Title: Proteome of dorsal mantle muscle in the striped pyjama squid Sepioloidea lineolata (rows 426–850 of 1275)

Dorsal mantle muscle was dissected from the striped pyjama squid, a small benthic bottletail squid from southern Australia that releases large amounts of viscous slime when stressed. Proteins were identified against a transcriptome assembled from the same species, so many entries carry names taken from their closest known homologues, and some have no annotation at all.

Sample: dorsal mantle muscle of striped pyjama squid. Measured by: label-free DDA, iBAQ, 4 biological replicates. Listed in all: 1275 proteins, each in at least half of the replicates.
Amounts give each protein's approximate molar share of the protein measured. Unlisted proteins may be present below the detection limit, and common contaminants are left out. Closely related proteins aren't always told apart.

id	name	amount (ppm)
m.25183	Neuroendocrine convertase 1	89
m.20218	Succinyl-CoA ligase	89
m.52346	UTP--glucose-1-phosphate uridylyltransferase	88
m.51460	Cytosol aminopeptidase	88
m.49144	Ras-related protein Rab-5B	87
m.37744	Actophorin	87
m.18697	Neurofascin	87
m.13913	Glycerol-3-phosphate dehydrogenase	86
m.33606	Calmodulin-like protein 4	86
m.18381		86
m.28571	Guanine nucleotide-binding protein G(q) subunit alpha	86
m.24543	5'-AMP-activated protein kinase subunit beta-2	86
m.8627	Monothiol glutaredoxin-S6	85
m.50193		85
m.2170		85
m.31518	Plasma membrane calcium-transporting ATPase 2	84
m.29791	cAMP-dependent protein kinase regulatory subunit	84
m.49896	Titin	84
m.45490	Microtubule-associated protein futsch	83
m.31750	Tubulin beta chain	82
m.42315	High mobility group protein B3	82
m.19262	Heterogeneous nuclear ribonucleoprotein A1	82
m.9904	Acyl carrier protein, mitochondrial	82
m.34947	Caspase-7	81
m.37002	Glutamate dehydrogenase, mitochondrial	80
m.42275	Heterogeneous nuclear ribonucleoprotein D0	80
m.17735	NADH dehydrogenase	80
m.41815	Tensin-1	79
m.3952	Actin-related protein 2/3 complex subunit 5-like protein	79
m.48233	Phosphate-regulating neutral endopeptidase	79
m.43065	Carbonic anhydrase 2	78
m.50227		78
m.31856	Serine/arginine-rich splicing factor 7	77
m.26029	Syntenin-1	77
m.5267		77
m.28546	Protein SET	77
m.46873		77
m.22163	Sideroflexin-1	77
m.30427	40S ribosomal protein S15a	76
m.18681	Opioid growth factor receptor-like protein 1	76
m.32411	Alpha-aminoadipic semialdehyde synthase, mitochondrial	76
m.23960	GTP-binding nuclear protein Ran	75
m.24086	60S acidic ribosomal protein P1	75
m.33384	Tubulin polymerization-promoting protein family member 3	75
m.40156	Echinoderm microtubule-associated protein-like 1	75
m.4495		74
m.10266		74
TRINITY_DN54951_c0_g1_i1_frame_1_orf_1		74
m.24684	Cytosolic non-specific dipeptidase	74
TRINITY_DN61891_c0_g1_i1_frame_2_orf_2		74
m.16449	Eukaryotic translation initiation factor 5A-1	74
m.50220		73
m.19186	Chloride intracellular channel protein 5	73
m.4654	Elongation factor 1-gamma	72
m.39468	40S ribosomal protein S10	72
m.39453	Peroxisome assembly factor 2	72
m.56819		71
m.50495		71
m.41937		71
m.38729	Collagen alpha-1(IV) chain	70
m.24897	Cytochrome b-c1 complex subunit 7	70
m.30239	Myelin expression factor 2	70
m.45356	Calmodulin-like protein 5	70
m.42885	1-phosphatidylinositol 4,5-bisphosphate phosphodiesterase eta-2	70
m.46360	GTP-binding protein SAR1b	69
m.24471	Glyoxylate reductase/hydroxypyruvate reductase	69
m.16874	Annexin A4	69
m.22907	Calpain-9	68
m.28249	Probable methylmalonate-semialdehyde dehydrogenase	68
m.10442	Branched-chain-amino-acid aminotransferase, cytosolic	68
m.33133	3-ketoacyl-CoA thiolase, mitochondrial	68
m.51869	Ryanodine receptor	66
m.19054	Transitional endoplasmic reticulum ATPase	66
m.33749	Histone H1.0	66
m.24505	NADH dehydrogenase	66
m.18635	Annexin A7	66
m.28595	Proteasome subunit alpha type-1	65
m.34013	NADH-cytochrome b5 reductase 3	65
m.47461	Alcohol dehydrogenase class-3	65
m.6344	GMP reductase 2 {ECO:0000255	64
m.14553	Sideroflexin-2	64
m.44195	Dihydrolipoyl dehydrogenase, mitochondrial	63
m.40681	Inorganic pyrophosphatase	63
m.9274	Phosphorylase b kinase regulatory subunit alpha, skeletal muscle isoform	63
m.11284	Voltage-dependent calcium channel subunit alpha-2/delta-2	63
m.39596	Eukaryotic initiation factor 4A-II	62
m.29105	UMP-CMP kinase {ECO:0000255	62
m.50505		62
m.23852	Heterogeneous nuclear ribonucleoproteins A2/B1	62
m.19372	Digestive cysteine proteinase 2	62
m.5018	NADH dehydrogenase	61
m.17742	Guanine nucleotide-binding protein G(i) subunit alpha	61
m.16347	Macrophage migration inhibitory factor	61
m.39877	Cartilage oligomeric matrix protein	61
m.18877	Opioid growth factor receptor-like protein 1	61
m.10328	Ras-related protein Rab-10	61
m.47900		61
m.41929		61
m.5772	Proteasome subunit beta type-3	61
m.19145	40S ribosomal protein S3	60
m.13248	Ubiquitin-conjugating enzyme E2 variant 2	59
m.30630	Stress-induced-phosphoprotein 1	59
m.8175	Ras suppressor protein 1	59
m.20954	Selenium-binding protein 1	58
m.46097	Leukotriene A-4 hydrolase	58
m.47337	Myosin heavy chain, striated muscle	58
m.9641	Heterogeneous nuclear ribonucleoprotein A1	58
m.26174	Enoyl-CoA hydratase, mitochondrial	58
m.35802	Elongation factor 2	58
m.17759	Peptidoglycan recognition protein	57
m.39125	Serine/threonine-protein phosphatase 2B catalytic subunit 2	57
m.46636		56
m.53559	Calpain-5	56
m.14710	Calmodulin	56
m.46440		56
m.44136	Angiopoietin-related protein 4	55
m.4456	Protocadherin-like wing polarity protein stan	55
m.58379		55
m.36390	Succinate dehydrogenase	55
m.28568	60S ribosomal protein L17	55
m.26843	Ras-related protein Ral-A	55
m.30159	2-oxoglutarate dehydrogenase, mitochondrial	54
m.23108	Calmodulin	54
m.14220	Delta-1-pyrroline-5-carboxylate dehydrogenase, mitochondrial	54
m.12894	Proteasome subunit beta type-2	54
m.42681	Lethal(2) giant larvae protein homolog 2	53
m.39958	von Willebrand factor A domain-containing protein 8	53
m.15866	Prohibitin-2	53
m.6436	60S ribosomal protein L18	53
m.5414	Small nuclear ribonucleoprotein Sm D3	53
m.10792	NADH dehydrogenase	52
m.54847	Thioredoxin-dependent peroxide reductase, mitochondrial	52
m.27763	Extended synaptotagmin-2	52
m.17162	Probable maleylacetoacetate isomerase 2	52
m.36902		52
m.31497	Aspartyl aminopeptidase	51
m.45675	10 kDa heat shock protein, mitochondrial	51
m.37578	Heat shock cognate 71 kDa protein	51
m.10667	COP9 signalosome complex subunit 4	51
m.57109		51
m.18709	Protein disulfide-isomerase A3	51
m.47121	Somatomedin-B and thrombospondin type-1 domain-containing protein	50
m.22582	CD63 antigen	50
m.18244	Nicotinamide phosphoribosyltransferase	50
m.12334	Heterogeneous nuclear ribonucleoproteins A2/B1	50
m.16445	Collagen-like protein 7	49
m.33020	60 kDa heat shock protein, mitochondrial	49
m.41481	Lysosomal protective protein	49
m.30795	40S ribosomal protein S8	49
m.219	Transcription elongation factor B polypeptide 2	49
m.49883	Twitchin {ECO:0000303	48
m.44625	PDZ and LIM domain protein Zasp	48
m.49898	Titin	48
m.46481	Arginine--tRNA ligase, cytoplasmic	48
m.41582	Heat shock protein HSP 90-alpha	47
m.14469	Actin-related protein 2	47
m.33671	Phosphate carrier protein, mitochondrial	47
m.33210		46
m.61221	NADH dehydrogenase	46
m.36380	Betaine--homocysteine S-methyltransferase 1	46
m.50201		46
m.38124	Eukaryotic translation initiation factor 5B	46
m.24626	Purine nucleoside phosphorylase	45
m.7294	Glycogen	45
m.17885		45
m.27284	Cdc42-interacting protein 4 homolog	45
m.27360	60S ribosomal protein L10	45
m.44994	Death-associated protein kinase 1	45
m.59363	Tryptophan--tRNA ligase, cytoplasmic	45
m.17691	Gigasin-6 {ECO:0000303	45
m.43264	Ras-related protein Rab-7a	44
m.55040	Titin	44
m.58254	NADH dehydrogenase	44
m.36124	N(G),N(G)-dimethylarginine dimethylaminohydrolase 1	44
m.27377	Dematin	44
m.41753	Major vault protein {ECO:0000312	43
m.4463	Mitochondrial carrier homolog 2	43
m.13119	Glycine--tRNA ligase	42
m.46723	Paramyosin	42
m.52190	Titin	42
m.49901		42
m.9110	Mechanosensory protein 2	41
m.18991	Prolyl endopeptidase {ECO:0000250	41
m.56763	Glycogen debranching enzyme	41
m.5492		41
m.31487	Proteasome subunit alpha type-3	40
m.46204	Methylmalonic aciduria and homocystinuria type C protein homolog	40
m.39343	1,4-alpha-glucan-branching enzyme	40
m.27366	Dihydropteridine reductase	40
m.36164	Synaptophysin	40
m.25608		40
m.14000	Guanine nucleotide-binding protein G(o) subunit alpha	40
m.33514	Thymidine phosphorylase	40
m.28789	Lissencephaly-1 homolog {ECO:0000255	40
m.38117	Acidic leucine-rich nuclear phosphoprotein 32 family member E	40
m.24932	Putative aquaporin-10	39
m.19217		39
m.39159	T-complex protein 1 subunit zeta	39
m.37418	Ubiquitin-conjugating enzyme E2 G1	39
m.28658	Copine-3 {ECO:0000305}	39
m.20216	60S ribosomal protein L9	39
m.26166	60S ribosomal protein L4-B	39
m.16067	26S proteasome non-ATPase regulatory subunit 7	39
m.37811	Alpha-2-macroglobulin	38
m.25890	Insulin-like growth factor-binding protein complex acid labile subunit	38
m.12360	T-complex protein 1 subunit alpha	38
m.27121	Serine/threonine-protein phosphatase 2A 65 kDa regulatory subunit A alpha isoform	38
m.21606	UDP-glucose 4-epimerase {ECO:0000250	38
m.61120	Cytochrome c oxidase subunit 4 isoform 2, mitochondrial	38
m.49775	Alpha-centractin	38
m.38086	Coronin-1C	38
m.20870	Glucosamine-6-phosphate isomerase 2	38
m.26547	Dual specificity protein phosphatase 14	38
m.39608	Inter-alpha-trypsin inhibitor heavy chain H3	37
m.23381	Succinate dehydrogenase	37
m.22770	60S ribosomal protein L27a	37
m.45699	Single-strand selective monofunctional uracil DNA glycosylase	37
m.22800	NADH dehydrogenase	37
m.42063	Protein FAM49B	36
m.14391	40S ribosomal protein S19	36
m.45435	Actin-related protein 3	36
m.19408	Titin	36
m.19432	40S ribosomal protein S2	36
m.27702	Myoferlin	36
m.27954	Abl interactor 2	36
m.3890	Acyl-coenzyme A thioesterase 9, mitochondrial	36
m.2728	Laminin subunit alpha-4	35
m.45102	High mobility group-T protein	35
m.34920	V-type proton ATPase subunit d	35
m.34448	40S ribosomal protein S17	35
m.43914	LIM zinc-binding domain-containing Nebulette	35
TRINITY_DN64430_c0_g1_i1_frame_5_orf_1		35
m.47229	Talin-1	35
m.50991	MICOS complex subunit Mic60	35
m.40886	Endophilin-B1	35
m.49885	Twitchin {ECO:0000303	34
m.41420	Nicotinate phosphoribosyltransferase	34
m.12965		34
m.44077	60 kDa neurofilament protein	34
m.47351	Myosin heavy chain, striated muscle	34
m.19436	Inositol monophosphatase 1	34
m.31538	Nucleosome assembly protein 1-like 4	34
m.24111	Fibroblast growth factor receptor 4	34
m.50463	Serine/threonine-protein phosphatase PP1-gamma catalytic subunit {ECO:0000250	34
m.51310	Acetyl-CoA acetyltransferase A, mitochondrial	34
m.12681	60S ribosomal protein L14	34
m.20318		34
m.27156		33
m.50056	Malignant T-cell-amplified sequence 1	33
m.5830	Proteasome subunit beta type-6	33
m.20783	Neurocalcin homolog	33
m.28851	Beta-lactamase domain-containing protein 2	33
m.30905	Fructose-bisphosphate aldolase	33
m.20516	Fucose mutarotase	33
m.45804	Programmed cell death protein 5	33
m.36912		32
m.16431	Transmembrane emp24 domain-containing protein 10	32
m.61175	Proline dehydrogenase 1, mitochondrial	32
m.15327	Elongation factor 1-delta	32
m.22634	Putative DMBT1-like protein	32
m.16281	PDZ and LIM domain protein 1	32
m.35426	Mitogen-activated protein kinase 14	32
m.44137	Angiopoietin-related protein 4	32
m.48285	Actin-binding Rho-activating protein	32
m.53190	Integrin beta pat-3	31
m.22603	Adenylyl cyclase-associated protein 1	31
m.15976	Mesencephalic astrocyte-derived neurotrophic factor	31
m.27855	Neuronal acetylcholine receptor subunit alpha-10	31
m.61915	NADH dehydrogenase	31
m.55682	Pyruvate carboxylase, mitochondrial	31
m.43073	Polyadenylate-binding protein 1	31
m.14680	40S ribosomal protein S23	31
m.45011	Protein singed	31
m.33547	Uncharacterized WD repeat-containing protein all2124	30
m.40253	Tubulin alpha-1B chain	30
m.42807	Trifunctional enzyme subunit beta, mitochondrial	30
m.27658	Glutaryl-CoA dehydrogenase, mitochondrial	30
m.15062	Xaa-Pro aminopeptidase 1	30
m.12668	Ganglioside GM2 activator	30
m.25456	60S ribosomal protein L34	30
m.14929	1-phosphatidylinositol 4,5-bisphosphate phosphodiesterase delta-4	29
m.30265	Actin-related protein 2/3 complex subunit 3	29
m.37810	Alpha-2-macroglobulin	29
m.44745	Calnexin	29
m.26017	Interleukin enhancer-binding factor 2 homolog	29
m.11108	40S ribosomal protein SA {ECO:0000255	29
m.53214	Actin, cytoplasmic 1	29
m.19293	Allograft inflammatory factor 1-like	29
m.19558	Protein disulfide-isomerase A6	29
m.41983	Ras-related protein Rab6 {ECO:0000312	29
m.42549	Tropomyosin	28
m.34145	Basigin	28
m.40001	Putative ferric-chelate reductase 1 homolog	28
m.42176	Trimeric intracellular cation channel type B	28
m.55668	Complement component 1 Q subcomponent-binding protein, mitochondrial	28
m.44735	Angiotensin-converting enzyme	28
m.19206	F-box/LRR-repeat protein 7	28
m.18193	Electron transfer flavoprotein subunit beta {ECO:0000305}	27
m.35239	ES1 protein homolog, mitochondrial	27
m.10591	Prefoldin subunit 1	27
m.47422	Glutaredoxin-3	27
m.22764	Sorbitol dehydrogenase	27
m.59678	Trans-2-enoyl-CoA reductase, mitochondrial	27
m.41671	Prosaposin	27
m.44591		27
m.26921	O-acetyl-ADP-ribose deacetylase MACROD2	27
m.23342	Nucleolin	27
m.5279	Actin-5C	26
m.46092	Neural cell adhesion molecule 2	26
m.7304	Lactoylglutathione lyase	26
m.36119	Probable isocitrate dehydrogenase	26
m.14598	2'-5'-oligoadenylate synthase 1	26
m.35450	Nucleoredoxin-like protein 2	26
m.26747	40S ribosomal protein S6	26
m.10439	CD109 antigen	26
m.30916	Fructose-bisphosphate aldolase	25
m.19834	Triple functional domain protein	25
m.30328	Microtubule-associated protein RP/EB family member 1	25
m.46247	40S ribosomal protein S4	25
m.8597	Proteasome subunit beta type-7	25
m.26084	3-hydroxyisobutyryl-CoA hydrolase, mitochondrial	25
m.28315	Transcriptional activator protein Pur-beta	25
m.24423	NADH dehydrogenase	25
m.42155	Cartilage matrix protein	25
m.2700	Fatty acid-binding protein, heart	25
m.16980	60S ribosomal protein L23	25
m.34683	Splicing factor, proline- and glutamine-rich	25
m.42216		25
m.15252	Kinesin-like protein KIF11 {ECO:0000250	25
m.38504	Dystroglycan	25
m.23130	Calcium-regulated heat stable protein 1	25
m.60218	Transmembrane protein 14C	24
m.7464	Non-syndromic hearing impairment protein 5	24
m.18918	Proteasome subunit beta type-1-B	24
m.7636	Transcription elongation factor B polypeptide 1	24
m.7820		24
m.38029	Glutamine--fructose-6-phosphate aminotransferase	24
m.26489	Isocitrate dehydrogenase	24
m.9549	Neuroglian	24
m.27756	Obg-like ATPase 1 {ECO:0000255	24
m.47277	Clathrin heavy chain 1	24
m.36867	Cullin-associated NEDD8-dissociated protein 1	24
m.36495	cAMP-dependent protein kinase catalytic subunit	23
m.29271	MICOS complex subunit MIC27	23
m.10319	Fructose-1,6-bisphosphatase isozyme 2	23
m.9548	Neuroglian	23
m.16702	ATP-dependent RNA helicase DDX19A	23
m.44590	Bleomycin hydrolase	23
m.17373	S-methyl-5'-thioadenosine phosphorylase {ECO:0000255	23
m.49075	Interferon-induced GTP-binding protein MxA	23
m.726	Ubiquitin-fold modifier 1	23
m.30084	Heterogeneous nuclear ribonucleoprotein H2	23
m.174	Pyruvate carboxylase 1	23
m.17628	Na(+)/H(+) exchange regulatory cofactor NHE-RF1	23
m.38475	Caprin-2	23
m.17884	60S ribosomal protein L21	23
m.23318	Prohibitin	23
m.15619	NADH dehydrogenase	22
m.19079	Actin-related protein 2/3 complex subunit 1A	22
TRINITY_DN24170_c0_g1_i1_frame_4_orf_1		22
m.44855	Toll-like receptor 3	22
m.16777	Putative adenosylhomocysteinase 3	21
m.43501	Integrin-linked protein kinase	21
m.20639	Disks large 1 tumor suppressor protein	21
m.439	Protein casc4	21
m.34879	Membrane-associated protein Hem	21
m.38883		21
m.42548	Tropomyosin-2	21
m.49887	Titin	21
m.43870	Elongation factor 2	21
m.29930	Heterogeneous nuclear ribonucleoprotein A1	21
m.50228		21
m.42432	LanC-like protein 3	20
m.7291	3-hydroxyacyl-CoA dehydrogenase type-2	20
m.17337	Ribonuclease H1	20
m.5242	Calcium uniporter protein, mitochondrial	20
m.48372	Saccharopine dehydrogenase-like oxidoreductase	20
m.25230	Stress-70 protein, mitochondrial	20
m.25120	V-type proton ATPase subunit E	20
m.13706	Hydroxyacylglutathione hydrolase, mitochondrial	20
m.23177	Kunitz-type serine protease inhibitor Vur-KIn	20
m.12963	NADH dehydrogenase	20
m.20087	Dipeptidyl peptidase 3	20
m.39448	Peroxisome assembly factor 2	20
m.24529	Guanine nucleotide-binding protein subunit beta-2-like 1	19
m.42428	Proteasome subunit alpha type-7	19
m.50960	Protocadherin Fat 4	19
m.56673	Electroneutral sodium bicarbonate exchanger 1	19
m.24379	Succinyl-CoA:3-ketoacid coenzyme A transferase 1, mitochondrial	19
m.7311	Globin	19
m.28714	Endoplasmin	19
m.57849	Glucose 1,6-bisphosphate synthase	19
m.42986	TAR DNA-binding protein 43	19
m.7545	Acyl-protein thioesterase 1	19
m.20452	Proteasome subunit beta type-5	19
m.35921	Mitochondrial fission 1 protein	19
m.18310	Programmed cell death 6-interacting protein	19
m.24748		19
m.20936	40S ribosomal protein S27	18
m.54646	Proteasome subunit beta type-4	18
m.5715	Proto-oncogene DBL	18
m.29880	UPF0160 protein MYG1, mitochondrial	18
m.50747		18
m.23676	Pyruvate kinase PKM	18
m.19096	Nucleoside diphosphate kinase	18
m.36549	Acidic mammalian chitinase	18
m.26946	MICAL-like protein 2	18
m.48845	Probable assembly chaperone of rpl4 {ECO:0000305}	18
m.29545	Endophilin-A2	18
m.15790	Small nuclear ribonucleoprotein-associated protein B'	18
m.31435	Uncharacterized protein C05D11.1	18
m.13221	40S ribosomal protein S3a {ECO:0000255	18
m.49888	Titin	18
m.21861	60S ribosomal protein L32	18
m.10113		18
m.25860	Proteasome subunit alpha type-6	18
m.38047	V-type proton ATPase subunit B	18
m.33004	Apoptosis-inducing factor 1, mitochondrial	18
m.45820	Dynamin-1	18
m.28073	Fatty acid-binding protein	17
m.32836		17
m.47280	Clathrin heavy chain 1	17
m.48596	Arylacetamide deacetylase	17
m.24324	40S ribosomal protein S16	17
m.46427	MAP kinase-activated protein kinase 2	17